Chlamydomonas reinhardtii METM – S-adenosylmethionine synthase

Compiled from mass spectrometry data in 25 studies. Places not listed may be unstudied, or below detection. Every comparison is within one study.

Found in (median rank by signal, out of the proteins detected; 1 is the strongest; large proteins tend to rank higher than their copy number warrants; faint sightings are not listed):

* cultured cells; rank 40 of 2600 (19 studies, middle half 32 to 60)

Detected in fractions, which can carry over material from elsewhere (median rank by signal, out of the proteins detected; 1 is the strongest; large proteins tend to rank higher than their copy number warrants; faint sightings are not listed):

* cultured cells, culture medium; rank 61 of 690 (1 study)
* cultured cells, thylakoids; rank 130 of 2200 (1 study)
* flagella, membrane and matrix; rank 82 of 560 (1 study)
* cultured cells, membranes; rank 190 of 1800 (1 study)
* cilia; rank 170 of 1100 (1 study)
* cultured cells, thylakoid membranes; rank 350 of 1300 (1 study)